**PEG osmotic stress versus control in leaves of the sensitive popcorn maize line 1877-3 [1-178 of 892]**

Seedlings of the osmotic-sensitive popcorn maize inbred line 1877-3 were grown for 7 days with or without polyethylene glycol (PEG), which lowers water availability and mimics drought. Leaf (shoot) proteins were compared between the two conditions by label-free mass spectrometry.

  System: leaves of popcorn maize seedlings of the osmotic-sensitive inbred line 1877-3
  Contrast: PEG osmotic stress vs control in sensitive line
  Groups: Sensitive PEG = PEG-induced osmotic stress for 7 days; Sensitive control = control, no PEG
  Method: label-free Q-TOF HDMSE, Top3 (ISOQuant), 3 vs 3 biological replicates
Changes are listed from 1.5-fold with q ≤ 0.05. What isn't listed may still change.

Of 1518 proteins compared, 426 were higher and 466 lower in “Sensitive PEG” than in “Sensitive control”.

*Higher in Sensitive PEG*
gene	name	fold change	same direction in
ZEAMMB73_Zm00001d047500	Large ribosomal subunit protein eL22	33x	3/3
LOC100285285	Cytochrome P450 family 87 subfamily A polypeptide 6	16x	3/3
LOC100279844	Leucine-rich repeat (LRR) family protein	15x	3/3
OBAP2B	Oil body-associated protein 2B	14x	3/3
ZEAMMB73_Zm00001d010500	ERBB-3 BINDING PROTEIN 1	14x	3/3
LOC100279027	Dehydrin Xero 1	14x	3/3
LOC100284772	22.0 kDa heat shock protein	14x	3/3
LOC100304363	Zinc finger (C3HC4-type RING finger) family protein	13x	3/3
LOC100274379	Hydroxyproline-rich glycoprotein family protein	12x	3/3
LOC100285246	40S ribosomal protein S18	11x	3/3
ZEAMMB73_Zm00001d032405	Peroxidase	11x	3/3
RPS11	Small ribosomal subunit protein uS17	11x	3/3
LOC100286246	Stress-inducible membrane pore protein	11x	3/3
OBAP1A	Oil body-associated protein 1A	10x	3/3
LOC103647708	Aconitate hydratase	10x	3/3
LOC100275372	Hydroxyproline-rich glycoprotein family protein	10x	3/3
LOC100274196	Bowman-Birk serine protease inhibitors family domain-containing protein	9.9x	3/3
A0A804NUX3	Phosphoribulokinase	9.9x	3/3
LOC542749	Annexin	9.6x	3/3
LOC103634220	17.4 kDa class I heat shock protein	9.4x	3/3
LOC100282167	rRNA 2'-O-methyltransferase fibrillarin	9.2x	3/3
LOC100284304	Large ribosomal subunit protein uL6 alpha-beta domain-containing protein	9.1x	3/3
CHIB	Endochitinase B	8.9x	3/3
LOC100281532	Phenylalanine ammonia-lyase	8.3x	3/3
ZEAMMB73_Zm00001d039000	HSP40/DnaJ peptide-binding protein	8.2x	3/3
LOC100192743	Large ribosomal subunit protein uL5 C-terminal domain-containing protein	8.2x	3/3
LOC103639475	Cupin type-1 domain-containing protein	8.2x	3/3
ZEAMMB73_Zm00001d049179	O-methyltransferase ZRP4	8.2x	3/3
Ann6	Annexin	8.1x	3/3
LOC100273341	Ribosomal protein S18	8x	3/3
A0A804R8A2	Ubiquitin-like protease family profile domain-containing protein	7.8x	3/3
LOC100193556	Small ribosomal subunit protein uS7c	7.6x	3/3
LOC100216869	40S ribosomal protein S15	7.6x	3/3
LOC100193874	60S ribosomal protein L23	7.5x	3/3
A0A804N8I0	40S ribosomal protein S7	7.4x	3/3
LOC100174972	Dhurrinase-like B-glucosidase	7.2x	3/3
ZEAMMB73_Zm00001d046583	40S ribosomal protein S14	7.1x	3/3
LOC100280801	40S ribosomal protein S25	7x	3/3
LOC100217251	Small ribosomal subunit protein uS8c	6.7x	3/3
LOC541780	Chaperone protein ClpB1	6.7x	3/3
LOC100283364	60S ribosomal protein L22-2	6.7x	3/3
LOC100193705	alanine transaminase	6.6x	3/3
LOC100280459	Uncharacterized protein	6.6x	3/3
LOC778431	Glutamate-5-semialdehyde dehydrogenase	6.6x	3/3
rpl35A	60S ribosomal protein L33-B	6.3x	3/3
PER1	1-Cys peroxiredoxin PER1	6.2x	3/3
CHIA	Endochitinase A	6.2x	3/3
PDIL2-1	protein disulfide-isomerase	6x	3/3
LOC100282838	Peptidase M24 domain-containing protein	5.9x	3/3
LOC100276695	Osmotin-like protein OSM34	5.6x	3/3

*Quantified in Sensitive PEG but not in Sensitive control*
id	protein	replicates detected
LOC732808	Luminal-binding protein 5	3/3
A0A804N5U7	Phytase	3/3
LOC100278319	Cell division cycle protein 48	3/3
LOC100502201	60S ribosomal protein L30-2	3/3
LOC100381784	RNA helicase	3/3
ZEAMMB73_Zm00001d006796	NAD(P)-binding Rossmann-fold superfamily protein	3/3
LOC103625791	S5 DRBM domain-containing protein	3/3
LOC100191598	17.4 kDa class III heat shock protein	3/3
LOC100193672	60S ribosomal protein L35a-3	3/3
HSP26	Heat shock protein 26	3/3
AR3	Aldose reductase	3/3
LOC100280650	Cupin family protein	3/3
LOC100280456	Glyoxalase family protein superfamily	3/3
LOC100281706	Heat shock 70 kDa protein 8	3/3
A0A804PTF8	Ubiquitin-like protease family profile domain-containing protein	3/3
A0A804PQK5	26S proteasome non-ATPase regulatory subunit 14	3/3
A0A804N0N0	40S ribosomal protein S8	3/3
LOC103633249	Isocitrate lyase	3/3
LOC100381552	Argonaute4a	3/3
LOC100216891	DNA replication licensing factor MCM5	3/3
A0A804R153	Malic enzyme	3/3
LOC103649551	p-loop containing nucleoside triphosphate hydrolase superfamily protein	3/3
LOC100193860	Mitochondrial import inner membrane translocase subunit Tim17/Tim22/Tim23 family protein	3/3
LOC103626636	Cystathionine beta-synthase (CBS) family protein	3/3
LOC100216896	40S ribosomal protein S14	3/3
LOC100502362	Eukaryotic translation initiation factor 2 beta subunit	3/3
ZEAMMB73_Zm00001d006596	Elongation factor 1-alpha	3/3
RNRL2	Ribonucleoside-diphosphate reductase	3/3
LOC100382860	E1 ubiquitin-activating enzyme	3/3
LOC100280189	2-isopropylmalate synthase	3/3
ZEAMMB73_Zm00001d037576	H(+)-exporting diphosphatase	3/3
A0A804M720	Mevalonate kinase	3/3
A0A804QKP5	glycine hydroxymethyltransferase	3/3
LOC103630082	Phospholipase D	3/3
A0A804UNU3	phosphoglucomutase (alpha-D-glucose-1_6-bisphosphate-dependent)	3/3
LOC100383931	Dynamin-type G domain-containing protein	3/3
LOC103634611	phosphoglycerate mutase (2_3-diphosphoglycerate-independent)	3/3
LOC542464	Peroxidase	3/3
LOC100273945	AAA+ ATPase domain-containing protein	3/3
LOC541902	glucose-1-phosphate adenylyltransferase	3/3

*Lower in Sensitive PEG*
gene name	description	fold change	same direction in
LOC100272845	Fructose-bisphosphate aldolase	120x	3/3
LOC100193626	Arginine decarboxylase	74x	2/2
ZEAMMB73_Zm00001d022457	Peroxidase	74x	3/3
B4F8P6	Malic enzyme	69x	3/3
shbp1	Sedoheptulose-1_7-bisphosphatase	48x	3/3
PER42	Peroxidase 42	37x	3/3
PEP1	Phosphoenolpyruvate carboxylase 1	31x	3/3
LOC100194135	Agglutinin domain-containing protein	31x	3/3
LOC100286020	Photosystem I reaction center subunit psaK, chloroplastic	30x	3/3
LOC100281924	ATP synthase subunit delta chloroplastic	29x	2/2
ZEAMMB73_Zm00001d043167	PsbP domain-containing protein 6 chloroplastic	28x	2/2
glp1	Germin-like protein	27x	3/3
RCA1	Ribulose bisphosphate carboxylase/oxygenase activase, chloroplastic	24x	3/3
LOC100280410	Chlorophyll a-b binding protein_ chloroplastic	23x	3/3
LOC100285487	peptidylprolyl isomerase	23x	3/3
ZEAMMB73_Zm00001d004342	Natterin-4	22x	3/3
LOC542126	Photosystem II subunit PsbS1	21x	3/3
LOC542525	chitinase	21x	3/3
psaC	Photosystem I iron-sulfur center	20x	3/3
LOC100285398	Beta-propeller domain of methanol dehydrogenase type	20x	3/3
petB	Cytochrome b6	19x	3/3
LOC100217145	peptidylprolyl isomerase	18x	3/3
petA	Cytochrome f	18x	3/3
ZEAMMB73_Zm00001d047789	ATP synthase B chain	17x	3/3
LOC100501088	GDSL esterase/lipase	17x	3/3
ZEAMMB73_Zm00001d036371	ATP-dependent zinc metalloprotease FTSH 5 chloroplastic	17x	3/3
A0A804QL86	Aspergillus nuclease S1	16x	3/3
ZEAMMB73_Zm00001d046184	Peroxidase	16x	2/2
LOC542320	Chlorophyll a-b binding protein_ chloroplastic	16x	3/3
PPDK1	Pyruvate, phosphate dikinase 1, chloroplastic	16x	3/3
ZEAMMB73_Zm00001d031899	malate dehydrogenase (NADP(+))	15x	3/3
P0C1M0	ATP synthase subunit gamma, chloroplastic	14x	3/3
psaA	Photosystem I P700 chlorophyll a apoprotein A1	14x	3/3
psbE	Cytochrome b559 subunit alpha	14x	3/3
atpB	ATP synthase subunit beta, chloroplastic	14x	3/3
LOC103629543	Photosystem II stability/assembly factor	14x	3/3
ZEAMMB73_Zm00001d021784	Chlorophyll a-b binding protein_ chloroplastic	14x	3/3
LOC542321	Chlorophyll a-b binding protein_ chloroplastic	14x	3/3
LOC100216729	Chlorophyll a-b binding protein_ chloroplastic	13x	3/3
ndhH	NAD(P)H-quinone oxidoreductase subunit H, chloroplastic	13x	2/2
atpA	ATP synthase subunit alpha, chloroplastic	13x	3/3
LOC100383193	Protein plastid transcriptionally active 16_ chloroplastic	13x	3/3
LOC100283327	Photosystem I reaction center subunit IV A	13x	3/3
ndhJ	NAD(P)H-quinone oxidoreductase subunit J, chloroplastic	13x	3/3
LOC542632	Glutathione S-transferase	12x	3/3
LOC100147734	AAA+ ATPase domain-containing protein	12x	3/3
LOC542554	Protoporphyrinogen oxidase	12x	3/3
LOC100192599	Rhodanese domain-containing protein	12x	2/2
LOC100101531	Glucose-1-phosphate adenylyltransferase	11x	3/3
A0A804PMY3	Photosystem II protein D1	11x	3/3

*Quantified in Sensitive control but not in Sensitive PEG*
gene	description	replicates detected
LOC542606	Uroporphyrinogen decarboxylase	3/3
LOC100191140	hydroxymethylbilane synthase	3/3
LOC100282845	Phosphoribulokinase	3/3
LOC103646784	Natterin-4	3/3
A0A804Q2W1	14-3-3 domain-containing protein	3/3
LOC100272907	Alpha/beta hydrolase fold-3 domain-containing protein	3/3
LOC103635678	pyruvate_ phosphate dikinase	3/3
A0A804NTK6	Phenylalanine ammonia-lyase	3/3
ZEAMMB73_Zm00001d016697	Germin-like protein	3/3
LOC100216780	Photosynthetic NDH subunit of subcomplex B 2 chloroplastic	3/3
LOC103636097	Uncharacterized protein	3/3
LOC100273120	Oxygen evolving enhancer protein 3 containing protein	3/3
LOC100193796	Phosphoglycolate phosphatase 1A chloroplastic	3/3
LOC100383416	Chaperone protein ClpC1 chloroplastic	3/3
A0A804N6V2	Translation elongation factor G	3/3
LOC100276340	NAD(P)H-quinone oxidoreductase subunit S chloroplastic	3/3
LOC100278292	Photosynthetic NDH subunit of subcomplex B 2 chloroplastic	3/3
LOC100274305	Photosynthetic NDH subunit of subcomplex B 5 chloroplastic	3/3
LOC100191631	Beta-galactosidase	3/3
LOC542531	Ras-related protein RIC1	3/3
LOC100382491	Carbonic anhydrase	3/3
LOC100279368	Late embryogenesis abundant (LEA) hydroxyproline-rich glycoprotein family	3/3
LOC100383045	PET hydrolase-like domain-containing protein	3/3
PER66	Peroxidase 66	3/3
IRL	Isoflavone reductase homolog IRL	3/3
LOC100281378	Alpha/beta-Hydrolases superfamily protein	3/3
LOC100274515	fructose-bisphosphate aldolase	3/3
LOC100383653	Clp R domain-containing protein	3/3
LOC542328	H(+)-exporting diphosphatase	3/3
LOC103644182	tryptophan synthase	3/3
LOC100216577	Coatomer WD associated region domain-containing protein	3/3
LOC100382265	Ribulose bisphosphate carboxylase/oxygenase activase_ chloroplastic	3/3
LOC103652717	Uncharacterized protein	3/3
LOC541929	Cupin type-1 domain-containing protein	3/3
CCOAOMT2	Caffeoyl-CoA O-methyltransferase 2	3/3
ZEAMMB73_Zm00001d020342	Elongation factor 2	3/3
LOC103629136	Histidine kinase/HSP90-like ATPase domain-containing protein	3/3
LOC542520	GS beta-grasp domain-containing protein	3/3

The stressed leaves lose many photosynthetic proteins, including light-harvesting proteins, cytochromes b6 and f, PsbS, chloroplast ATP synthase and Rubisco activase. They gain heat shock proteins, a dehydrin, oil body-associated proteins, a seed globulin and many ribosomal proteins. This pattern suggests arrested, less differentiated shoot tissue that still holds seed reserves, so cell-type and developmental shifts contribute to the changes.